Bos taurus Transaldolase (TALDO1) [Q2TBL6]

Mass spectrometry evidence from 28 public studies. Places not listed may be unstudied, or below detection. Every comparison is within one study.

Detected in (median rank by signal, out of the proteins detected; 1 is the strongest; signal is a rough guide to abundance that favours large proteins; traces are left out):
- MDBK cells: rank 130 of 3100 (1 study)
- MDBK cells (Bos taurus with Caprine alphaherpesvirus 1): rank 130 of 3100 (1 study)
- endometrial epithelial cells: rank 120 of 1700 (1 study)
- submandibular gland: rank 170 of 3100 (1 study)
- rumen wall: rank 94 of 560 (1 study)
- myoblasts: rank 350 of 4800 (1 study)
- milk somatic cells: rank 200 of 1500 (1 study)
- liver: rank 150 of 720 (1 study)
- testis: rank 410 of 4400 (1 study)
- milk: rank 140 of 410 (1 study)
- anterior pituitary: rank 450 of 3800 (1 study)
- kidney: rank 610 of 5200 (1 study)
- vitreous humor: rank 290 of 1200 (1 study)
- rumen epithelium: rank 470 of 3000 (1 study)
- foodcrust: rank 130 of 230 (1 study)
- oocytes: rank 260 of 840 (1 study)
- corpus luteum: rank 430 of 1700 (1 study)
- milk (Bos mutus with Bos taurus): rank 220 of 410 (1 study)
- cumulus cells: rank 560 of 2100 (1 study)
- blood serum: rank 260 of 400 (1 study)
- arcuate nucleus: rank 1100 of 4300 (1 study)
- cerebral cortex: rank 610 of 1200 (1 study)
- blastocyst: rank 860 of 2200 (2 studies, 360 to 1300)
- embryo: rank 790 of 1700 (1 study)
- granulosa cells: rank 1400 of 4100 (1 study)
- 4-6 cell embryo: rank 1000 of 1600 (1 study)
- sperm: rank 1400 of 2500 (1 study)

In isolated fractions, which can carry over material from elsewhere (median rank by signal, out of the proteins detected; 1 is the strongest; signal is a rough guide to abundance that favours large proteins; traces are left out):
- rod outer segments, membranes: rank 470 of 2900 (1 study)
- uterine fluid, extracellular vesicles: rank 580 of 2100 (1 study)

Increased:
- blastocyst vs 8-12 cell stage, in pools of 4 in vivo-developed embryos from Holstein donor cows: 2.2x (n=4)

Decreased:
- mechanical injury vs uninjured, in culture medium of knee articular cartilage explants from 1-2-week-old calves: 2.2x (n=3)
- injury plus cytokines vs untreated, in culture medium of knee articular cartilage explants from 1-2-week-old calves: 1.8x (n=3)

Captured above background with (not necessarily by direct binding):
- anti-alpha4s pull-down vs OX8 control antibody pull-down, in immunoprecipitates from bovine testis: 3.6x (n=4)